Title: Gallus gallus BUD13 (BUD13 homolog)

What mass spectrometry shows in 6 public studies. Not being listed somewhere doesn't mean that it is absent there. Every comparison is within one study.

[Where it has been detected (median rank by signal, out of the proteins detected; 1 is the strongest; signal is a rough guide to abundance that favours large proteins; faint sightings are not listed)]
- DT40 cells; #1600 of 6100 (1 study)
- bursa of Fabricius (Gallus gallus with Reticuloendotheliosis virus); #2200 of 5600 (1 study)
- chondrogenic micromass culture; #4100 of 5900 (1 study)

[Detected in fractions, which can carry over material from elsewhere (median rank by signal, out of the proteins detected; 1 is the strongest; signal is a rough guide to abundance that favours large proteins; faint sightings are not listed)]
- DT40 cells, chromatin; #660 of 4200 (1 study)

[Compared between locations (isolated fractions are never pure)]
- Gallus gallus embryo cells | migrasomes (collagen) vs cell body | 2.8x lower (n=3)
- Gallus gallus embryo cells | migrasomes (trypsin) vs cell body | 2.3x lower (n=2)

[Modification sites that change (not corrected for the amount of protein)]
- S242+S246 phosphorylation (F1NPB3): chicken embryos (blastoderm) | 4 h incubation at 37.8 °C vs diapause | 1.4x lower (n=3)
- S456+S458 phosphorylation (A0A1D5PGI9): chicken embryos (blastoderm) | cold storage at 16 °C for 1 day vs fresh | 1.7x higher (n=3)
- S456+S458 phosphorylation (A0A1D5PGI9): chicken embryos (blastoderm) | diapause (cold storage at 16 °C for about a week) vs fresh | 1.8x higher (n=3)
- S456+S458 phosphorylation (A0A1D5PGI9): chicken embryos (blastoderm) | 4 h incubation at 37.8 °C vs diapause | 1.5x lower (n=3)
- S473 phosphorylation (A0A1D5PGI9): chicken embryos (blastoderm) | 4 h incubation at 37.8 °C vs diapause | 1.3x higher (n=3)